## Mtmr6, Phosphatidylinositol-3-phosphate phosphatase, Drosophila melanogaster [Q8MLR7]

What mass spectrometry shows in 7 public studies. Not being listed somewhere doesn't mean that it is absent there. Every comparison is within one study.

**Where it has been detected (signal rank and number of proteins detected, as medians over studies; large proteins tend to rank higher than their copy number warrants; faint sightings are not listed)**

• S2R+ cells: rank 2400 of 4200 (1 study)
• head: rank 2600 of 5100 (2 studies, 2200 to 3000)
• prepupa: rank 4000 of 6900 (1 study)

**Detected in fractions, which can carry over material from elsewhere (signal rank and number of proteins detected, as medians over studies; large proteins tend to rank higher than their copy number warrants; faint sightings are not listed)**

• S2 cells, lipid droplets: rank 1100 of 4100 (1 study)

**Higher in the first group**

• P. entomophila infection (16 h) vs uninfected [dissected guts of adult female Drosophila melanogaster]: 1.7-fold (n=5)

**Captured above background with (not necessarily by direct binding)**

• formaldehyde crosslinked vs non-crosslinked [oligo-dT polyA+ RNA pull-downs from Drosophila S2 cells]: quantified only in FA (n=3)